**FA 26:6**

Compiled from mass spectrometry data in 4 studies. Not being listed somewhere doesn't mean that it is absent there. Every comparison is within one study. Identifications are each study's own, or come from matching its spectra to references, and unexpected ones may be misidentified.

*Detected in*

* brain (Mesocricetus auratus)  1 study
* adrenal gland (Mus musculus)  1 study
* brown adipose tissue (Mus musculus)  1 study
* epididymal adipose tissue (Mus musculus)  1 study
* extensor digitorum longus muscle (Mus musculus)  1 study
* soleus muscle (Mus musculus)  1 study
* blood serum (Mus musculus)  1 study